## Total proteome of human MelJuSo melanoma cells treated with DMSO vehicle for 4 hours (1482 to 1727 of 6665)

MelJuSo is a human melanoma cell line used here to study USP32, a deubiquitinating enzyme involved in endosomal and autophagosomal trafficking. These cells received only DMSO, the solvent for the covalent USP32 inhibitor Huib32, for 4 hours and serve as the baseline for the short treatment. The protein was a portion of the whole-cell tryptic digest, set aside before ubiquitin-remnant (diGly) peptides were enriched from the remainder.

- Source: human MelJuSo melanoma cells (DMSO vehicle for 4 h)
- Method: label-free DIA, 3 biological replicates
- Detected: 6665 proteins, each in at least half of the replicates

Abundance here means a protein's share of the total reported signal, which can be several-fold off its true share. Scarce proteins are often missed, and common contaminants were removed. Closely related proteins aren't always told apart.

| symbol | abundance (ppm) |
| --- | --- |
| BPNT2 | 110 |
| SUCLG2 | 110 |
| NAGK | 110 |
| SEPTIN6 | 110 |
| TNFRSF10A | 110 |
| ADAR | 110 |
| UTP18 | 110 |
| LSM12 | 110 |
| ACSL4 | 110 |
| UBE2K | 110 |
| TDRD12 | 110 |
| ARL3 | 110 |
| NKAP | 110 |
| ZNF622 | 110 |
| RABGGTB | 110 |
| LRRFIP1 | 110 |
| LMAN2 | 100 |
| DNAJA3 | 100 |
| UXT | 100 |
| RAD18 | 100 |
| TRIP13 | 100 |
| CAST | 100 |
| XRCC1 | 100 |
| SART1 | 100 |
| LTV1 | 100 |
| ANLN | 100 |
| VPS29 | 100 |
| MED24 | 100 |
| NUP107 | 100 |
| SEH1L | 100 |
| PIN4 | 100 |
| NOL6 | 100 |
| PRPF31 | 100 |
| TRA2A | 100 |
| PPFIBP1 | 100 |
| PPP2R5D | 100 |
| SAP30BP | 100 |
| HNRNPUL1 | 100 |
| AP3B1 | 100 |
| CDC123 | 100 |
| POLR2G | 100 |
| TMED5 | 100 |
| CA8 | 100 |
| PGLS | 100 |
| SNX5 | 100 |
| USP9X | 100 |
| ERLIN2 | 100 |
| NRDC | 100 |
| PCYT1A | 100 |
| PTPN1 | 100 |
| ERP44 | 100 |
| PRKAR2A | 100 |
| STK25/STK26/STK24 | 100 |
| PDHA1 | 100 |
| OGT | 100 |
| GFM1 | 100 |
| ABCD3 | 100 |
| SRSF5 | 100 |
| DYNC1LI1 | 100 |
| RRP1 | 100 |
| PFDN6 | 100 |
| PLOD3 | 100 |
| VPS41 | 100 |
| STBD1 | 100 |
| RPS6KA3 | 100 |
| FRG1 | 100 |
| LARP4 | 100 |
| AP3M1 | 100 |
| NOC2L | 100 |
| FAM50A | 100 |
| AARSD1 | 100 |
| METAP1 | 100 |
| KCMF1 | 100 |
| CRTAP | 100 |
| CCDC47 | 100 |
| CDC73 | 100 |
| MRPL39 | 100 |
| KDM1A | 100 |
| NCAPG | 100 |
| SCAMP3 | 100 |
| BYSL | 100 |
| BCLAF1 | 100 |
| DENR | 100 |
| SRPRA | 100 |
| PLS3 | 100 |
| MDN1 | 100 |
| NUP88 | 100 |
| NUCB1 | 100 |
| TUBAL3/TUBA1C | 99 |
| CRELD2 | 99 |
| PFKM | 99 |
| PRR3 | 99 |
| PUM3 | 99 |
| INPP5F | 99 |
| LRRC47 | 99 |
| OSGEPL1 | 99 |
| TBC1D23 | 99 |
| THOC6 | 99 |
| IRGQ | 99 |
| NCOA5 | 98 |
| NUFIP2 | 98 |
| LGALS3 | 98 |
| EMILIN1 | 98 |
| CRYZ | 98 |
| RAB18 | 98 |
| NELFE | 98 |
| IDE | 98 |
| GIGYF2 | 98 |
| RRP9 | 98 |
| MTNAP1 | 98 |
| TBRG4 | 97 |
| PEA15 | 97 |
| ILK | 97 |
| UGDH | 97 |
| CDC27 | 97 |
| NUBP1 | 97 |
| TPX2 | 97 |
| EIF2B2 | 97 |
| IMP3 | 97 |
| LZTS1 | 97 |
| RANBP9 | 97 |
| C11orf98 | 97 |
| HSD17B4 | 97 |
| CD99 | 97 |
| GPX1 | 97 |
| TCOF1 | 97 |
| CNTNAP4 | 97 |
| NDUFA6 | 97 |
| CGGBP1 | 97 |
| ATAD3B/ATAD3A | 97 |
| L1CAM | 96 |
| EXOSC1 | 96 |
| PAPSS2 | 96 |
| CHAMP1 | 96 |
| PPP1CB | 96 |
| INF2 | 96 |
| STX12 | 96 |
| ARFIP1 | 96 |
| LAMTOR1 | 96 |
| MAP1LC3B2/MAP1LC3B | 96 |
| PPP6C | 96 |
| PAK1IP1 | 96 |
| BMS1 | 96 |
| RANBP2 | 96 |
| TBL1X/TBL1XR1 | 96 |
| UBE2O | 96 |
| FKBP2 | 96 |
| MAD2L1 | 96 |
| GPM6A | 96 |
| CHP1 | 95 |
| RRP1B | 95 |
| CTNND1 | 95 |
| HSDL2 | 95 |
| GLG1 | 95 |
| AGPS | 95 |
| PPP2R2A | 95 |
| PDS5A | 95 |
| DYNC1LI2 | 95 |
| ARHGEF2 | 95 |
| WASF1 | 95 |
| PDLIM5 | 95 |
| EXOSC3 | 95 |
| EEF1E1 | 94 |
| TRMT10C | 94 |
| UTP3 | 94 |
| RNMT | 94 |
| ADO | 94 |
| FLOT1 | 94 |
| ARL2 | 94 |
| ARFGAP2 | 94 |
| ODF2 | 94 |
| TSR1 | 94 |
| TXLNA | 94 |
| UTP14A | 94 |
| RBX1 | 94 |
| TSEN34 | 94 |
| SUPT5H | 93 |
| FAM83H | 93 |
| HSPA4L | 93 |
| TPM3 | 93 |
| CLUH | 93 |
| VTI1B | 93 |
| G3BP2 | 93 |
| PAIP2 | 93 |
| ILVBL | 93 |
| SPAG9 | 93 |
| RAD50 | 93 |
| GNB4 | 93 |
| MAGOHB | 93 |
| CBX5 | 93 |
| CARHSP1 | 93 |
| MELTF | 93 |
| RRP15 | 93 |
| CBX1 | 93 |
| HMOX2 | 93 |
| COMT | 93 |
| CYRIB | 92 |
| RBM10 | 92 |
| UAP1L1 | 92 |
| SNX12 | 92 |
| DR1 | 92 |
| OXCT1 | 92 |
| FIP1L1 | 92 |
| FKBP15 | 92 |
| MVK | 92 |
| UBAP2 | 92 |
| HMGB2 | 92 |
| FAM120A | 92 |
| IGBP1 | 92 |
| HLA-A | 92 |
| MRPS27 | 91 |
| INTS1 | 91 |
| NSF | 91 |
| FAF2 | 91 |
| UQCRH | 91 |
| CSNK2A2 | 91 |
| ACACA | 91 |
| KCNAB2 | 91 |
| SNX6 | 90 |
| FIBP | 90 |
| PCNP | 90 |
| LUC7L3 | 90 |
| CFAP20 | 90 |
| HACD3 | 90 |
| EXOSC7 | 90 |
| SDHA | 90 |
| LIPA | 90 |
| MPST | 90 |
| SMARCA5 | 90 |
| POLR2E | 90 |
| MESD | 90 |
| AP3D1 | 90 |
| POLR2F | 90 |
| MOGS | 90 |
| ACAA1 | 90 |
| EXOSC10 | 89 |
| HIBADH | 89 |
| TNC | 89 |
| GINS2 | 89 |
| XAB2 | 89 |
| MRPL10 | 89 |
| KIFBP | 89 |
| YIPF4 | 89 |
| RBBP5 | 89 |
| ACAA2 | 89 |
| C9orf72 | 89 |